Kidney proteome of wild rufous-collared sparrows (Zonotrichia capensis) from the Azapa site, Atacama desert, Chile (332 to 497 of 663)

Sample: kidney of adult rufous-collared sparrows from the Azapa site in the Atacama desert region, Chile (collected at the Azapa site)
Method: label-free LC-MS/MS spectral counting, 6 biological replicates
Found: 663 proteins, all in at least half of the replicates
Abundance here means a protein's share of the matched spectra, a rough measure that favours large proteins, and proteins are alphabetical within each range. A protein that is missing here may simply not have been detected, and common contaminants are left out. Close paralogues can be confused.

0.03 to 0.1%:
XP_005479340.1 – ubiquitin-conjugating enzyme E2 variant 2
XP_005479454.1 – tumor protein D52 isoform X2
XP_005479645.2 – NADH dehydrogenase [ubiquinone] 1 beta subcomplex subunit 9
XP_005479972.1 – arginase-2, mitochondrial
XP_005480040.1
XP_005480080.1 – calcineurin B homologous protein 1
XP_005480500.1 – xylulose kinase
XP_005480732.1 – lumican
XP_005480761.2 – phosphate carrier protein, mitochondrial
XP_005481066.1 – acyl-CoA dehydrogenase family member 11
XP_005481610.1 – 2-oxoglutarate dehydrogenase-like, mitochondrial
XP_005481846.1
XP_005482025.1 – F-actin-capping protein subunit alpha-2
XP_005482121.1 – calponin-3
XP_005482293.1 – UMP-CMP kinase
XP_005482428.1
XP_005482718.1 – tubulin alpha-8 chain
XP_005483055.1 – 3'(2'),5'-bisphosphate nucleotidase 1
XP_005483056.1
XP_005483211.1
XP_005483222.1 – NADH dehydrogenase [ubiquinone] 1 beta subcomplex subunit 1
XP_005483237.1 – alpha-1-antitrypsin-like
XP_005483249.2 – glutaredoxin-related protein 5, mitochondrial
XP_005483352.1 – adenylosuccinate synthetase isozyme 1
XP_005483737.1 – ganglioside GM2 activator
XP_005483783.2
XP_005483820.1 – pterin-4-alpha-carbinolamine dehydratase 2
XP_005484740.1 – ethanolamine-phosphate phospho-lyase
XP_005484751.1 – aminoacyl tRNA synthase complex-interacting multifunctional protein 1 isoform X1
XP_005484770.1
XP_005484777.1 – alcohol dehydrogenase 1
XP_005484952.1 – 60S ribosomal protein L35a isoform X2
XP_005485287.1 – desmin
XP_005485880.1 – NADH dehydrogenase [ubiquinone] 1 subunit C2
XP_005485896.1 – catenin beta-1
XP_005485956.1
XP_005485964.1 – protein disulfide-isomerase A4
XP_005486002.1 – NADP-dependent malic enzyme
XP_005486013.1 – heterogeneous nuclear ribonucleoprotein Q
XP_005486065.1 – glutathione S-transferase-like
XP_005486137.1
XP_005486377.1 – peptidyl-prolyl cis-trans isomerase D
XP_005486720.1 – proteasome subunit alpha type-1
XP_005486823.1 – glycine N-methyltransferase
XP_005486931.1
XP_005487105.1 – actin-related protein 2/3 complex subunit 5
XP_005487135.1 – V-type proton ATPase subunit G 3
XP_005487287.1 – 40S ribosomal protein S7
XP_005487360.1 – von Willebrand factor A domain-containing protein 8
XP_005487483.1 – ATP synthase subunit f, mitochondrial
XP_005487582.1 – ES1 protein homolog, mitochondrial-like
XP_005487746.1 – 40S ribosomal protein S15a
XP_005487872.1 – methylmalonyl-CoA epimerase, mitochondrial
XP_005487954.1
XP_005488131.1 – transcription factor A, mitochondrial
XP_005488147.1 – acetyl-CoA acetyltransferase, cytosolic
XP_005488714.2 – hsc70-interacting protein
XP_005488951.1 – ubiquitin-conjugating enzyme E2 L3
XP_005489111.1 – cathepsin Z
XP_005489322.1 – enoyl-CoA hydratase domain-containing protein 3, mitochondrial
XP_005489407.1 – serine/arginine-rich splicing factor 7
XP_005489434.1 – UTP--glucose-1-phosphate uridylyltransferase
XP_005489444.2 – ras-related protein Rab-1A
XP_005489569.1 – vigilin
XP_005490334.1
XP_005490424.1
XP_005490569.1
XP_005490643.2 – phytanoyl-CoA dioxygenase domain-containing protein 1
XP_005490654.1 – carnitine O-acetyltransferase isoform X1
XP_005490699.1 – protein SET
XP_005490874.1 – probable D-lactate dehydrogenase, mitochondrial, partial
XP_005490901.1 – fatty acid-binding protein, liver
XP_005490907.1 – ribose-5-phosphate isomerase
XP_005491090.1 – heterogeneous nuclear ribonucleoprotein H3
XP_005491254.1
XP_005491551.1 – polyubiquitin-C
XP_005491856.1 – thymosin beta-4
XP_005492195.1 – 28S ribosomal protein S36, mitochondrial
XP_005492641.1 – thymocyte nuclear protein 1
XP_005492701.2 – 60S ribosomal protein L22
XP_005492794.1
XP_005493075.1 – coactosin-like protein
XP_005493167.1 – catenin alpha-1 isoform X1
XP_005493323.2 – T-complex protein 1 subunit eta
XP_005493398.1 – small nuclear ribonucleoprotein Sm D3
XP_005493470.1
XP_005493472.1 – 40S ribosomal protein S3
XP_005493549.2 – cytochrome c oxidase subunit 6A1, mitochondrial
XP_005493585.1
XP_005493618.2 – glyoxalase domain-containing protein 4
XP_005493692.1 – 14-3-3 protein epsilon
XP_005493726.1 – peroxisomal sarcosine oxidase
XP_005493779.1 – NAD(P) transhydrogenase, mitochondrial isoform X1
XP_005493876.1 – 6-phosphogluconate dehydrogenase, decarboxylating
XP_005494065.1 – GTP-binding nuclear protein Ran
XP_005494337.2 – non-histone chromosomal protein HMG-14, partial
XP_005494709.1 – 40S ribosomal protein S25
XP_005494742.2 – 60S ribosomal protein L11
XP_005494743.1
XP_005494754.2 – chloride intracellular channel protein 4
XP_005494944.1 – serine hydroxymethyltransferase, cytosolic
XP_005495214.2 – septin-11 isoform X1
XP_005495234.1 – rhodopsin, GQ-coupled-like
XP_005495376.1 – T-complex protein 1 subunit gamma
XP_005495554.2 – fatty acyl-CoA hydrolase precursor, medium chain-like
XP_005495604.1
XP_005496048.1 – V-type proton ATPase subunit G 1
XP_005496060.1 – ras GTPase-activating-like protein IQGAP1
XP_005496290.1 – heterochromatin protein 1-binding protein 3
XP_005496742.2 – phospholipid hydroperoxide glutathione peroxidase, mitochondrial
XP_005497551.1 – mitochondrial 2-oxoglutarate/malate carrier protein
XP_005497789.1 – ATP synthase subunit delta, mitochondrial
XP_005497977.2 – sorting nexin-12
XP_005497984.2
XP_014119715.1 – cytochrome b5, partial
XP_014119916.1 – protein NDRG1
XP_014120372.1 – ectonucleotide pyrophosphatase/phosphodiesterase family member 6
XP_014120559.1 – cordon-bleu protein-like 1 isoform X1
XP_014120585.1 – low-density lipoprotein receptor-related protein 2
XP_014121613.1 – WD repeat-containing protein 1
XP_014121732.1
XP_014121827.1 – prohibitin-2
XP_014121911.1 – parathymosin
XP_014122276.1
XP_014122335.1 – hydroxyacid oxidase 1
XP_014123235.1 – CDGSH iron-sulfur domain-containing protein 1
XP_014123348.1 – high mobility group nucleosome-binding domain-containing protein 5
XP_014123393.1 – hypoxanthine-guanine phosphoribosyltransferase
XP_014123403.1 – SH3 domain-binding glutamic acid-rich-like protein
XP_014123435.1 – GTP:AMP phosphotransferase AK3, mitochondrial isoform X1
XP_014123652.1 – cofilin-2
XP_014123910.1 – NADH dehydrogenase [ubiquinone] flavoprotein 3, mitochondrial
XP_014124264.1 – dynamin-like 120 kDa protein, mitochondrial
XP_014124315.1 – serine--pyruvate aminotransferase
XP_014125473.1 – tRNA-splicing ligase RtcB homolog
XP_014125610.1 – succinyl-CoA ligase
XP_014125721.1 – 4-hydroxyphenylpyruvate dioxygenase
XP_014125733.1 – endoplasmic reticulum resident protein 29
XP_014125983.1 – NADH dehydrogenase [ubiquinone] 1 alpha subcomplex subunit 8
XP_014126144.1 – dimethylglycine dehydrogenase, mitochondrial
XP_014127374.1 – complement component 1 Q subcomponent-binding protein, mitochondrial, partial
XP_014127574.1 – sarcosine dehydrogenase, mitochondrial
XP_014127790.1 – ubiquitin-conjugating enzyme E2 N
XP_014128077.1 – 40S ribosomal protein S16
XP_014128156.1 – FAD-dependent oxidoreductase domain-containing protein 1
XP_014128666.1 – hepatocyte growth factor-regulated tyrosine kinase substrate-like, partial
XP_014128667.1 – mitochondrial dicarboxylate carrier
XP_014128673.1 – L-xylulose reductase
XP_014128698.1 – profilin-2
XP_014128924.1 – protein NipSnap homolog 1
XP_014128946.1 – pro-cathepsin H
XP_014129205.1 – regulator of chromosome condensation isoform X1
XP_014129262.1 – MAGUK p55 subfamily member 6
XP_014129458.1 – coiled-coil-helix-coiled-coil-helix domain-containing protein 2
XP_014129754.1 – NAD-dependent malic enzyme, mitochondrial
XP_014129802.1 – tripeptidyl-peptidase 1
XP_014129803.1 – integrin-linked protein kinase
XP_014129865.1 – alkaline phosphatase, tissue-nonspecific isozyme
XP_014129960.1 – 40S ribosomal protein S15
XP_014130145.1 – tubulin beta-7 chain-like
XP_014130350.1 – calumenin
XP_014130405.1 – thioredoxin-like protein 1
XP_014130654.1 – LOW QUALITY PROTEIN: neuroblast differentiation-associated protein AHNAK-like, partial
XP_014130870.1 – 2-oxoisovalerate dehydrogenase subunit alpha, mitochondrial, partial
XP_014131524.1
XP_014131534.1 – dihydropyrimidine dehydrogenase